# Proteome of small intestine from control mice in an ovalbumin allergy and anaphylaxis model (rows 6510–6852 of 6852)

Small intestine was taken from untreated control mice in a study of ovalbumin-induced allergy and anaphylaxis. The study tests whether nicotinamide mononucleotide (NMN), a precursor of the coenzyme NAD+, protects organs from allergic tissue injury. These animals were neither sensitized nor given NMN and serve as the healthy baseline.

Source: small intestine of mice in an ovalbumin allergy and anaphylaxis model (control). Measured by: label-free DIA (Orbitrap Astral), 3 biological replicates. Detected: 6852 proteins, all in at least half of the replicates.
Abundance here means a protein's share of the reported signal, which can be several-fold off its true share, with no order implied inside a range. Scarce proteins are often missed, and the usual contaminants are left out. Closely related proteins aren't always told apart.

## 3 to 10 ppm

| gene name | protein id | protein name |
| --- | --- | --- |
| Aar2 | Q9D2V5 | Protein AAR2 homolog |
| Ablim2 | Q8BL65 | Actin-binding LIM protein 2 |
| Acvr2a | P27038 | Activin receptor type-2A |
| Acvrl1 | Q61288 | Activin receptor type-1-like |
| Afap1 | Q80YS6 | Actin filament-associated protein 1 |
| Aim2 | Q91VJ1 | Interferon-inducible protein AIM2 |
| Akt3 | Q9WUA6 | RAC-gamma serine/threonine-protein kinase |
| Alg14 | Q9D081 | UDP-N-acetylglucosamine transferase subunit ALG14 |
| Ang | P21570 | Angiogenin |
| Ankrd10 | Q99LW0 | Ankyrin repeat domain-containing protein 10 |
| Ankrd52 | Q8BTI7 | Serine/threonine-protein phosphatase 6 regulatory ankyrin repeat subunit C |
| Ap3s2 | Q8BSZ2 | AP-3 complex subunit sigma-2 |
| Ap4s1 | Q9WVL1 | AP-4 complex subunit sigma-1 |
| Arl6 | O88848 | ADP-ribosylation factor-like protein 6 |
| Atg4a | Q8C9S8 | Cysteine protease ATG4A |
| Atp10b | B1AWN4 | Phospholipid-transporting ATPase VB |
| Atp11a | P98197 | Phospholipid-transporting ATPase IH |
| Atp6ap1 | Q9R1Q9 | V-type proton ATPase subunit S1 |
| Axl | Q00993 | Tyrosine-protein kinase receptor UFO |
| B3galt5 | Q9JI67 | Beta-1,3-galactosyltransferase 5 |
| Baiap2 | Q8BKX1 | BAR/IMD domain-containing adapter protein 2 |
| Bcas3 | Q8CCN5 | BCAS3 microtubule associated cell migration factor |
| Bltp3b | A2RSJ4 | Bridge-like lipid transfer protein family member 3B |
| Brat1 | Q8C3R1 | Integrator complex assembly factor BRAT1 |
| Brd7 | O88665 | Bromodomain-containing protein 7 |
| Cachd1 | Q6PDJ1 | VWFA and cache domain-containing protein 1 |
| Caskin2 | Q8VHK1 | Caskin-2 |
| Casp4 | P70343 | Caspase-4 |
| Castor2 | Q8CAB8 | Cytosolic arginine sensor for mTORC1 subunit 2 |
| Cbll1 | Q9JIY2 | E3 ubiquitin-protein ligase Hakai |
| Ccdc9 | Q8VC31 | Coiled-coil domain-containing protein 9 |
| Ccdc97 | Q9DBT3 | Coiled-coil domain-containing protein 97 |
| Ccnyl1 | D3YUJ3 | Cyclin-Y-like protein 1 |
| Cd5l | Q9QWK4 | CD5 antigen-like |
| Cdc42ep1 | Q91W92 | Cdc42 effector protein 1 |
| Cdk17 | Q8K0D0 | Cyclin-dependent kinase 17 |
| Cdkal1 | Q91WE6 | Threonylcarbamoyladenosine tRNA methylthiotransferase |
| Cep170b | Q80U49 | Centrosomal protein of 170 kDa protein B |
| Champ1 | Q8K327 | Chromosome alignment-maintaining phosphoprotein 1 |
| Chmp7 | Q8R1T1 | Charged multivesicular body protein 7 |
| Cldn5 | O54942 | Claudin-5 |
| Clmn | Q8C5W0 | Calmin |
| Clp1 | Q99LI9 | Polyribonucleotide 5'-hydroxyl-kinase Clp1 |
| Cmtm7 | Q9ESD6 | CKLF-like MARVEL transmembrane domain-containing protein 7 |
| Cnksr3 | Q8BMA3 | Connector enhancer of kinase suppressor of ras 3 |
| Coa8 | Q9CQW7 | Cytochrome c oxidase assembly factor 8 |
| Coq10b | Q3THF9 | Coenzyme Q-binding protein COQ10 homolog B, mitochondrial |
| Cpn1 | Q9JJN5 | Carboxypeptidase N catalytic chain |
| Cracr2a | Q3UP38 | EF-hand calcium-binding domain-containing protein 4B |
| Cradd | O88843 | Death domain-containing protein CRADD |
| Creld1 | Q91XD7 | Protein disulfide isomerase Creld1 |
| Ctnnal1 | O88327 | Alpha-catulin |
| Custos | Q3UY34 | Protein CUSTOS |
| Dda1 | Q9D9Z5 | DET1- and DDB1-associated protein 1 |
| Ddr2 | Q62371 | Discoidin domain-containing receptor 2 |
| Ddx51 | Q6P9R1 | ATP-dependent RNA helicase DDX51 |
| Ddx52 | Q8K301 | Probable ATP-dependent RNA helicase DDX52 |
| Dgat2 | Q9DCV3 | Diacylglycerol O-acyltransferase 2 |
| Dhps | Q3TXU5 | Deoxyhypusine synthase |
| Dio1 | Q61153 | Type I iodothyronine deiodinase |
| Dok3 | Q9QZK7 | Docking protein 3 |
| Dop1a | Q8BL99 | Protein DOP1A |
| Dpy19l4 | A2AJQ3 | Probable C-mannosyltransferase DPY19L4 |
| Drosha | Q5HZJ0 | Ribonuclease 3 |
| E2f4 | Q8R0K9 | Transcription factor E2F4 |
| Eef1akmt4-Ece2/Eef1akmt4 | P0DPD9 | EEF1AKMT4-ECE2 readthrough transcript protein |
| Ehbp1 | Q69ZW3 | EH domain-binding protein 1 |
| Erich4 | Q3UNU4 | Glutamate-rich protein 4 |
| F8a1 | Q00558 | 40-kDa huntingtin-associated protein |
| Fbxo25 | Q9D2Y6 | F-box only protein 25 |
| Fcrla | Q920A9 | Fc receptor-like A |
| Fem1aa | Q9Z2G1 | Protein fem-1 homolog A-A |
| Fosl2 | P47930 | Fos-related antigen 2 |
| Foxj3 | Q8BUR3 | Forkhead box protein J3 |
| Fyb1 | O35601 | FYN-binding protein 1 |
| Gamt | O35969 | Guanidinoacetate N-methyltransferase |
| Gas6 | Q61592 | Growth arrest-specific protein 6 |
| Gfra2 | O08842 | GDNF family receptor alpha-2 |
| Gins4 | Q99LZ3 | DNA replication complex GINS protein SLD5 |
| Gnptab | Q69ZN6 | N-acetylglucosamine-1-phosphotransferase subunits alpha/beta |
| Gpat4 | Q8K2C8 | Glycerol-3-phosphate acyltransferase 4 |
| Gpn1 | Q8VCE2 | GPN-loop GTPase 1 |
| Gramd1c | Q8CI52 | Protein Aster-C |
| Gtf2e2 | Q9D902 | General transcription factor IIE subunit 2 |
| Gtf2h1 | Q9DBA9 | General transcription factor IIH subunit 1 |
| Hemk2 | Q6SKR2 | Methyltransferase HEMK2 |
| Hltf | Q6PCN7 | Helicase-like transcription factor |
| Hps3 | Q91VB4 | BLOC-2 complex member HPS3 |
| Hps6 | Q8BLY7 | BLOC-2 complex member HPS6 |
| Htra1 | Q9R118 | Serine protease HTRA1 |
| Icoslg | Q9JHJ8 | ICOS ligand |
| Idua | P48441 | Alpha-L-iduronidase |
| Inpp4b | Q6P1Y8 | Type II inositol 3,4-bisphosphate 4-phosphatase |
| Jarid2 | Q62315 | Protein Jumonji |
| Jmjd7 | P0C872 | Bifunctional peptidase and (3S)-lysyl hydroxylase Jmjd7 |
| Katnb1 | Q8BG40 | Katanin p80 WD40 repeat-containing subunit B1 |
| Kdelr3 | Q8R1L4 | ER lumen protein-retaining receptor 3 |
| Kdm5c | P41230 | Lysine-specific demethylase 5C |
| Kif1b | Q60575 | Kinesin-like protein KIF1B |
| Kif3a | P28741 | Kinesin-like protein KIF3A |
| Kirrel1 | Q80W68 | Kin of IRRE-like protein 1 |
| Kit | P05532 | Mast/stem cell growth factor receptor Kit |
| Kmt2d | Q6PDK2 | Histone-lysine N-methyltransferase 2D |
| Kptn | Q8VCX6 | KICSTOR complex protein kaptin |
| Lin9 | Q8C735 | Protein lin-9 homolog |
| Lpin1 | Q91ZP3 | Phosphatidate phosphatase LPIN1 |
| Lratd1 | Q9D650 | Protein LRATD1 |
| Lrrk1 | Q3UHC2 | Leucine-rich repeat serine/threonine-protein kinase 1 |
| LRWD1 | Q8BUI3 | Leucine-rich repeat and WD repeat-containing protein 1 |
| Ltv1 | Q6NSQ7 | Protein LTV1 homolog |
| Ly9 | Q01965 | T-lymphocyte surface antigen Ly-9 |
| Mab21l4 | Q8CEZ4 | Protein mab-21-like 4 |
| Mad2l1bp | Q9DCX1 | MAD2L1-binding protein |
| Map4k1 | P70218 | Mitogen-activated protein kinase kinase kinase kinase 1 |
| Mapt | P10637 | Microtubule-associated protein tau |
| Marveld2 | Q3UZP0 | MARVEL domain-containing protein 2 |
| Mb | P04247 | Myoglobin |
| Mbd1 | Q9Z2E2 | Methyl-CpG-binding domain protein 1 |
| Mcl1 | P97287 | Induced myeloid leukemia cell differentiation protein Mcl-1 homolog |
| Me3 | Q8BMF3 | NADP-dependent malic enzyme, mitochondrial |
| Med10 | Q9CXU0 | Mediator of RNA polymerase II transcription subunit 10 |
| Med22 | Q62276 | Mediator of RNA polymerase II transcription subunit 22 |
| Melk | Q61846 | Maternal embryonic leucine zipper kinase |
| Men1 | O88559 | Menin |
| Mepce | Q8K3A9 | 7SK snRNA methylphosphate capping enzyme |
| Mettl17 | Q3U2U7 | Ribosome assembly protein METTL17, mitochondrial |
| Mfsd8 | Q8BH31 | Major facilitator superfamily domain-containing protein 8 |
| Mid1 | O70583 | E3 ubiquitin-protein ligase Midline-1 |
| Mmp9 | P41245 | Matrix metalloproteinase-9 |
| Morc2a | Q69ZX6 | ATPase MORC2A |
| Mthfd2l | D3YZG8 | Bifunctional methylenetetrahydrofolate dehydrogenase/cyclohydrolase 2, mitochondrial |
| Muc4 | Q8JZM8 | Mucin-4 |
| Myo19 | Q5SV80 | Unconventional myosin-XIX |
| Nbr1 | P97432 | Next to BRCA1 gene 1 protein |
| Ncapd3 | Q6ZQK0 | Condensin-2 complex subunit D3 |
| Ndfip2 | Q91ZP6 | NEDD4 family-interacting protein 2 |
| Ndufaf5 | A2APY7 | Arginine-hydroxylase NDUFAF5, mitochondrial |
| Nemp1 | Q6ZQE4 | Nuclear envelope integral membrane protein 1 |
| Neo1 | P97798 | Neogenin |
| Nfkbib | Q60778 | NF-kappa-B inhibitor beta |
| Ngdn | Q9DB96 | Neuroguidin |
| Nop16 | Q9CPT5 | Nucleolar protein 16 |
| Nsun6 | Q7TS68 | tRNA (cytosine(72)-C(5))-methyltransferase NSUN6 |
| Nudt22 | Q9DD16 | Uridine diphosphate glucose pyrophosphatase NUDT22 |
| Nup35 | Q8R4R6 | Nucleoporin NUP35 |
| P04940 | P04940 | Ig kappa chain V-VI region NQ2-17.4.1 |
| Pacs2 | Q3V3Q7 | Phosphofurin acidic cluster sorting protein 2 |
| Pan2 | Q8BGF7 | PAN2-PAN3 deadenylation complex catalytic subunit Pan2 |
| Pard3b | Q9CSB4 | Partitioning defective 3 homolog B |
| Pcbp3 | P57722 | Poly(rC)-binding protein 3 |
| Pcf11 | G3X9Z4 | Pre-mRNA cleavage complex 2 protein Pcf11 |
| Pcm1 | Q9R0L6 | Pericentriolar material 1 protein |
| Pcnp | Q6P8I4 | PEST proteolytic signal-containing nuclear protein |
| Pcnt | P48725 | Pericentrin |
| Pex26 | Q8BGI5 | Peroxisome assembly protein 26 |
| Pgap4 | Q91YV9 | GPI-N-acetylgalactosamine transferase PGAP4 |
| Phf10 | Q9D8M7 | PHD finger protein 10 |
| Phf14 | Q9D4H9 | PHD finger protein 14 |
| Pias4 | Q9JM05 | E3 SUMO-protein ligase PIAS4 |
| Pick1 | Q62083 | PRKCA-binding protein |
| Pik3cd | O35904 | Phosphatidylinositol 4,5-bisphosphate 3-kinase catalytic subunit delta isoform |
| Plcl1 | Q3USB7 | Inactive phospholipase C-like protein 1 |
| Plekhh3 | Q8VCE9 | Pleckstrin homology domain-containing family H member 3 |
| Pmf1 | Q9CPV5 | Polyamine-modulated factor 1 |
| Pmm1 | O35621 | Phosphomannomutase 1 |
| Pold3 | Q9EQ28 | DNA polymerase delta subunit 3 |
| Polr3e | Q9CZT4 | DNA-directed RNA polymerase III subunit RPC5 |
| Prkd3 | Q8K1Y2 | Serine/threonine-protein kinase D3 |
| Prom1 | O54990 | Prominin-1 |
| Pros1 | Q08761 | Vitamin K-dependent protein S |
| Prpf39 | Q8K2Z2 | Pre-mRNA-processing factor 39 |
| Prr15 | Q9D1T5 | Proline-rich protein 15 |
| Psen1 | P49769 | Presenilin-1 |
| Pyroxd1 | Q3TMV7 | Pyridine nucleotide-disulfide oxidoreductase domain-containing protein 1 |
| Rab3b | Q9CZT8 | Ras-related protein Rab-3B |
| Rab3c | P62823 | Ras-related protein Rab-3C |
| Rasal3 | Q8C2K5 | RAS protein activator like-3 |
| Rbm12b2 | Q66JV4 | RNA-binding protein 12B-B |
| Rbm19 | Q8R3C6 | Probable RNA-binding protein 19 |
| Rc3h1 | Q4VGL6 | Roquin-1 |
| Rchy1 | Q9CR50 | RING finger and CHY zinc finger domain-containing protein 1 |
| Rcsd1 | Q3UZA1 | CapZ-interacting protein |
| Reg1 | P43137 | Lithostathine-1 |
| Reps2 | Q80XA6 | RalBP1-associated Eps domain-containing protein 2 |
| Rex1bd | Q9CYZ6 | Required for excision 1-B domain-containing protein |
| Rictor | Q6QI06 | Rapamycin-insensitive companion of mTOR |
| Rilp | Q5ND29 | Rab-interacting lysosomal protein |
| Rin3 | P59729 | Ras and Rab interactor 3 |
| Rnft1 | Q9DCN7 | E3 ubiquitin-protein ligase RNFT1 |
| Rragd | Q7TT45 | Ras-related GTP-binding protein D |
| Rsbn1 | Q80T69 | Lysine-specific demethylase 9 |
| Rspry1 | Q8BVR6 | RING finger and SPRY domain-containing protein 1 |
| Rxrb | P28704 | Retinoic acid receptor RXR-beta |
| S100a14 | Q9D2Q8 | Protein S100-A14 |
| S100a8 | P27005 | Protein S100-A8 |
| Satb2 | Q8VI24 | DNA-binding protein SATB2 |
| Sdc1 | P18828 | Syndecan-1 |
| Sec14l1 | A8Y5H7 | SEC14-like protein 1 |
| Secisbp2l | Q6A098 | Selenocysteine insertion sequence-binding protein 2-like |
| Selenoi | Q80TA1 | Ethanolaminephosphotransferase 1 |
| Sema6a | O35464 | Semaphorin-6A |
| Serinc1 | Q9QZI8 | Serine incorporator 1 |
| Serpinb5 | P70124 | Serpin B5 |
| Sh3bp5l | Q99LH9 | SH3 domain-binding protein 5-like |
| Shcbp1 | Q9Z179 | SHC SH2 domain-binding protein 1 |
| Sirt6 | P59941 | NAD-dependent protein deacylase sirtuin-6 |
| Slc25a28 | Q8R0Z5 | Mitoferrin-2 |
| Slc25a42 | Q8R0Y8 | Mitochondrial coenzyme A transporter SLC25A42 |
| Slc7a6 | Q8BGK6 | Y+L amino acid transporter 2 |
| Smc5 | Q8CG46 | Structural maintenance of chromosomes protein 5 |
| Smg7 | Q5RJH6 | Nonsense-mediated mRNA decay factor SMG7 |
| Smoc2 | Q8CD91 | SPARC-related modular calcium-binding protein 2 |
| Smyd2 | Q8R5A0 | N-lysine methyltransferase SMYD2 |
| Snap25 | P60879 | Synaptosomal-associated protein 25 |
| Srr | Q9QZX7 | Serine racemase |
| Ssbp3 | Q9D032 | Single-stranded DNA-binding protein 3 |
| Steap4 | Q923B6 | Metalloreductase STEAP4 |
| Stx2 | Q00262 | Syntaxin-2 |
| Sult1a1 | P52840 | Sulfotransferase 1A1 |
| Tada3 | Q8R0L9 | Transcriptional adapter 3 |
| Taf6l | Q8R2K4 | TAF6-like RNA polymerase II p300/CBP-associated factor-associated factor 65 kDa subunit 6L |
| Tbc1d10a | P58802 | TBC1 domain family member 10A |
| Tdp1 | Q8BJ37 | Tyrosyl-DNA phosphodiesterase 1 |
| Tfcp2 | Q9ERA0 | Alpha-globin transcription factor CP2 |
| Tgfbr3 | O88393 | Transforming growth factor beta receptor type 3 |
| Thap12 | Q9CUX1 | 52 kDa repressor of the inhibitor of the protein kinase |
| Timp3 | P39876 | Metalloproteinase inhibitor 3 |
| Tlk1 | Q8C0V0 | Serine/threonine-protein kinase tousled-like 1 |
| Tm2d2 | Q8R0I4 | TM2 domain-containing protein 2 |
| Tmem104 | Q3TB48 | Transmembrane protein 104 |
| Tmem176a | Q9DCS1 | Transmembrane protein 176A |
| Tmub1 | Q9JMG3 | Transmembrane and ubiquitin-like domain-containing protein 1 |
| Tp53bp2 | Q8CG79 | Apoptosis-stimulating of p53 protein 2 |
| Tprn | A2AI08 | Taperin |
| Trappc14 | Q3UTZ3 | Trafficking protein particle complex subunit 14 |
| Trub1 | Q8C0D0 | Pseudouridylate synthase TRUB1 |
| Tsen15 | Q8R3W5 | tRNA-splicing endonuclease subunit Sen15 |
| Tti1 | Q91V83 | TELO2-interacting protein 1 homolog |
| Tymp | Q99N42 | Thymidine phosphorylase |
| Ubap1 | Q8BH48 | Ubiquitin-associated protein 1 |
| Uri1 | Q3TLD5 | Unconventional prefoldin RPB5 interactor |
| Usp38 | Q8BW70 | Ubiquitin carboxyl-terminal hydrolase 38 |
| Utp14a | Q640M1 | U3 small nucleolar RNA-associated protein 14 homolog A |
| Vezt | Q3ZK22 | Vezatin |
| Vsnl1 | P62761 | Visinin-like protein 1 |
| Wdsub1 | Q9D0I6 | WD repeat, SAM and U-box domain-containing protein 1 |
| Wrnip1 | Q91XU0 | ATPase WRNIP1 |
| Wsb2 | O54929 | WD repeat and SOCS box-containing protein 2 |
| Wwox | Q91WL8 | WW domain-containing oxidoreductase |
| Zc3h12d | Q8BIY3 | Probable ribonuclease ZC3H12D |
| Zfyve16 | Q80U44 | Zinc finger FYVE domain-containing protein 16 |
| Zgpat | Q8VDM1 | Zinc finger CCCH-type with G patch domain-containing protein |
| Zmynd11 | Q8R5C8 | Zinc finger MYND domain-containing protein 11 |
| Znf330 | Q922H9 | Zinc finger protein 330 |
| Znf511 | Q6P0X2 | Zinc finger protein 511 |
| Zwilch | Q8R060 | Protein zwilch homolog |

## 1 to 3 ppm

| symbol | accession | protein |
| --- | --- | --- |
| Abca1 | P41233 | Phospholipid-transporting ATPase ABCA1 |
| Abhd18 | Q8C1A9 | Protein ABHD18 |
| Abraxas1 | Q8BPZ8 | BRCA1-A complex subunit Abraxas 1 |
| Adcy7 | P51829 | Adenylate cyclase type 7 |
| Anxa8 | O35640 | Annexin A8 |
| Arl14 | Q3SXC5 | ADP-ribosylation factor-like protein 14 |
| Atrn | Q9WU60 | Attractin |
| Basp1 | Q91XV3 | Brain acid soluble protein 1 |
| Cacnb2 | Q8CC27 | Voltage-dependent L-type calcium channel subunit beta-2 |
| Cend1 | Q9JKC6 | Cell cycle exit and neuronal differentiation protein 1 |
| Cmip | Q9D486 | C-Maf-inducing protein |
| Crabp1 | P62965 | Cellular retinoic acid-binding protein 1 |
| Crp | P14847 | C-reactive protein |
| Ctif | Q6PEE2 | CBP80/20-dependent translation initiation factor |
| Ddx10 | Q80Y44 | Probable ATP-dependent RNA helicase DDX10 |
| Depdc7 | Q91WS7 | DEP domain-containing protein 7 |
| Entpd3 | Q8BFW6 | Ectonucleoside triphosphate diphosphohydrolase 3 |
| Fbxl3 | Q8C4V4 | F-box/LRR-repeat protein 3 |
| Fgr | P14234 | Tyrosine-protein kinase Fgr |
| Galc | P54818 | Galactocerebrosidase |
| Ggcx | Q9QYC7 | Vitamin K-dependent gamma-carboxylase |
| Gnb5 | P62881 | Guanine nucleotide-binding protein subunit beta-5 |
| Gpn2 | Q8VEJ1 | GPN-loop GTPase 2 |
| Gtpbp10 | Q8K013 | GTP-binding protein 10 |
| Haus5 | Q9D786 | HAUS augmin-like complex subunit 5 |
| Hhip | Q7TN16 | Hedgehog-interacting protein |
| Il1rn | P25085 | Interleukin-1 receptor antagonist protein |
| Ints12 | Q9D168 | Integrator complex subunit 12 |
| Kank3 | Q9Z1P7 | KN motif and ankyrin repeat domain-containing protein 3 |
| Kcnmb1 | Q8CAE3 | Calcium-activated potassium channel subunit beta-1 |
| Kcnn3 | P58391 | Small conductance calcium-activated potassium channel protein 3 |
| Klhdc10 | Q6PAR0 | Kelch domain-containing protein 10 |
| Lbp | Q61805 | Lipopolysaccharide-binding protein |
| Leg1 | Q8C6C9 | Protein LEG1 homolog |
| Mcrip2 | Q9CQB2 | MAPK regulated corepressor interacting protein 2 |
| Med29 | Q9DB91 | Mediator of RNA polymerase II transcription subunit 29 |
| Mfsd3 | Q5U419 | Major facilitator superfamily domain-containing protein 3 |
| Mtfmt | Q9D799 | Methionyl-tRNA formyltransferase, mitochondrial |
| Mthfr | Q9WU20 | Methylenetetrahydrofolate reductase (NADPH) |
| Naa80 | Q9R123 | N-alpha-acetyltransferase 80 |
| Nfrkb | Q6PIJ4 | Nuclear factor related to kappa-B-binding protein |
| Nipa2 | Q9JJC8 | Magnesium transporter NIPA2 |
| Nol10 | Q5RJG1 | Nucleolar protein 10 |
| Nom1 | Q3UFM5 | Nucleolar MIF4G domain-containing protein 1 |
| Ostm1 | Q8BGT0 | Osteopetrosis-associated transmembrane protein 1 |
| P3h3 | Q8CG70 | Prolyl 3-hydroxylase 3 |
| Pamr1 | Q8BU25 | Inactive serine protease PAMR1 |
| Pank1 | Q8K4K6 | Pantothenate kinase 1 |
| Pde8b | E9Q4S1 | High affinity cAMP-specific and IBMX-insensitive 3',5'-cyclic phosphodiesterase 8B |
| Pja1 | O55176 | E3 ubiquitin-protein ligase Praja-1 |
| Pla2r1 | Q62028 | Secretory phospholipase A2 receptor |
| Plxna2 | P70207 | Plexin-A2 |
| Pnisr | A2AJT4 | Arginine/serine-rich protein PNISR |
| Pop5 | Q9DB28 | Ribonuclease P/MRP protein subunit POP5 |
| Ppm1e | Q80TL0 | Protein phosphatase 1E |
| Pstpip1 | P97814 | Proline-serine-threonine phosphatase-interacting protein 1 |
| Rad54l2 | Q99NG0 | Helicase ARIP4 |
| Rasgrp2 | Q9QUG9 | RAS guanyl-releasing protein 2 |
| Rassf7 | Q9DD19 | Ras association domain-containing protein 7 |
| Rbl1 | Q64701 | Retinoblastoma-like protein 1 |
| Rnf214 | Q8BFU3 | RING finger protein 214 |
| Rpp25l | Q99JH1 | Ribonuclease P protein subunit p25-like protein |
| Scaf8 | Q6DID3 | SR-related and CTD-associated factor 8 |
| Scd1 | P13516 | Acyl-CoA desaturase 1 |
| Sgk2 | Q9QZS5 | Serine/threonine-protein kinase Sgk2 |
| Sharpin | Q91WA6 | Sharpin |
| Sike1 | Q9CPR7 | Suppressor of IKBKE 1 |
| Sirt4 | Q8R216 | NAD-dependent protein lipoamidase sirtuin-4, mitochondrial |
| Slc30a10 | Q3UVU3 | Calcium/manganese antiporter SLC30A10 |
| Slc30a2 | Q2HJ10 | Proton-coupled zinc antiporter SLC30A2 |
| Slc39a5 | Q9D856 | Zinc transporter ZIP5 |
| Slc43a1 | Q8BSM7 | Large neutral amino acids transporter small subunit 3 |
| Slc5a9 | Q8VDT1 | Sodium/glucose cotransporter 4 |
| Slc6a9 | P28571 | Sodium- and chloride-dependent glycine transporter 1 |
| Slc7a6os | Q7TPE5 | Probable RNA polymerase II nuclear localization protein SLC7A6OS |
| Spg11 | Q3UHA3 | Spatacsin |
| St6gal1 | Q64685 | Beta-galactoside alpha-2,6-sialyltransferase 1 |
| Stk11ip | Q3TAA7 | Serine/threonine-protein kinase 11-interacting protein |
| Tmem129 | Q8K304 | E3 ubiquitin-protein ligase TM129 |
| Tmem201 | A2A8U2 | Transmembrane protein 201 |
| Wdr83 | Q9DAJ4 | WD repeat domain-containing protein 83 |
| Xaf1 | Q5NBU8 | XIAP-associated factor 1 |
| Zap70 | P43404 | Tyrosine-protein kinase ZAP-70 |
| Zbtb20 | Q8K0L9 | Zinc finger and BTB domain-containing protein 20 |
| Zranb2 | Q9R020 | Zinc finger Ran-binding domain-containing protein 2 |

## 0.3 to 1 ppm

| symbol | accession | description |
| --- | --- | --- |
| Map3k6 | Q9WTR2 | Mitogen-activated protein kinase kinase kinase 6 |
| Ogg1 | O08760 | N-glycosylase/DNA lyase |